== Mus musculus Stk32c – Serine/threonine-protein kinase 32C ==

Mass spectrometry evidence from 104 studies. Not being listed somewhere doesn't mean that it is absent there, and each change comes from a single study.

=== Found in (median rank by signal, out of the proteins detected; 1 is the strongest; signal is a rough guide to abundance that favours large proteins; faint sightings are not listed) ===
- cortex [rank 1200 of 4200 (3 studies, 1200 to 1700)]
- nucleus accumbens [rank 1700 of 5400 (1 study)]
- forebrain excitatory neurons [rank 1500 of 4700 (1 study)]
- cerebral cortex [rank 1700 of 5600 (12 studies, middle half 1300 to 2500)]
- striatum [rank 1800 of 5400 (8 studies, middle half 1300 to 3200)]
- brain [rank 2000 of 5800 (33 studies, middle half 1700 to 2400)]
- hypothalamus [rank 2000 of 6000 (7 studies, 1600 to 2900)]
- midbrain [rank 1900 of 5100 (1 study)]
- frontal cortex [rank 2100 of 5400 (2 studies, 1600 to 2600)]
- prefrontal cortex [rank 2200 of 5600 (4 studies, 1800 to 2500)]
- medial prefrontal cortex [rank 1500 of 2400 (1 study)]
- thalamus [rank 3000 of 8800 (1 study)]
- corpus callosum [rank 2300 of 5100 (2 studies, 2100 to 2400)]
- dentate gyrus granule cell layer [rank 2000 of 3700 (1 study)]
- primary neurons [rank 3400 of 9200 (1 study)]
- cortical neurons [rank 3400 of 8600 (1 study)]
- hippocampus [rank 2700 of 5100 (26 studies, middle half 2100 to 3300)]
- retina [rank 3300 of 7300 (1 study)]
- hippocampal neurons [rank 3400 of 8000 (1 study)]
- cortico-hippocampal neurons [rank 2500 of 3800 (1 study)]
- olfactory bulb [rank 3000 of 5200 (2 studies, 2200 to 3800)]
- dentate gyrus [rank 2900 of 4700 (1 study)]
- liver [rank 5100 of 8100 (2 studies, 3900 to 6200)]
- kidney [rank 5300 of 8200 (2 studies, 3800 to 6800)]

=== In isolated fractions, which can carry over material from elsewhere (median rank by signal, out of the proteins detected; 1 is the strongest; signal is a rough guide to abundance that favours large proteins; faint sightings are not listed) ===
- cerebral cortex, cytosol [rank 1100 of 8200 (1 study)]
- cerebral cortex, synaptosomes [rank 1400 of 8100 (1 study)]
- hippocampus, cytosol [rank 1500 of 7800 (1 study)]
- cerebral cortex, synaptoneurosomes [rank 2100 of 8600 (1 study)]

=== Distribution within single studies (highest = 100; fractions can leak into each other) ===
- brain 100, kidney 29, liver 26
- cerebral cortex 100, hippocampus 64, cerebellum 25
- brain 100, liver 30, kidney 24
- brain 100, stomach 13, spleen 7, large intestine 6
- frontal cortex 100, striatum 66, olfactory bulb 52, hippocampus 47, down to cerebellum 10

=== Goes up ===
- brain of C57BL/6J mice | 4 weeks vs 1 week of age | 1.8-fold (n=9)
- brainstem of 10-day-old mice | Pex2 knockout vs control | 1.6-fold (n=5)

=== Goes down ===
- Lin-negative leukemia stem cells sorted from spleens of leukemic mice | Slc6a6 (TauT) knockout vs wild type | 5.6-fold (n=5)
- sorted male germ cells from mouse testis | zygotene vs leptotene spermatocytes | 2-fold (n=3)

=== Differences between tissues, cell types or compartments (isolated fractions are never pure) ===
- Mus musculus | isolated brain endothelial cells vs full brain tissue | quantified only in Full brain (n=4)
- Mus musculus | cerebellum vs frontal cortex | 9.8-fold lower (n=8)
- Mus musculus | dentate gyrus granule cells vs CA pyramidal cells | 2.3-fold higher (n=2)
- Mus musculus | hippocampus vs cerebral cortex | 1.9-fold lower (n=16)
- Mus musculus | kidney vs brain | 3.5-fold lower (n=2)
- Mus musculus | kidney vs brain | 4.3-fold lower (n=2)
- Mus musculus | liver vs brain | 3.9-fold lower (n=2)
- Mus musculus | liver vs brain | 3.3-fold lower (n=2)

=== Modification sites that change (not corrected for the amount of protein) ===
- S17 phosphorylation (Q8QZV4): striatum of mice | high dose SKF vs low dose SKF | 23-fold higher (n=4)
- S18 phosphorylation (Q8QZV4): brain (anterior left hemisphere) of mice | P301S (PS19) tauopathy model vs wild type | 2.3-fold lower (n=4)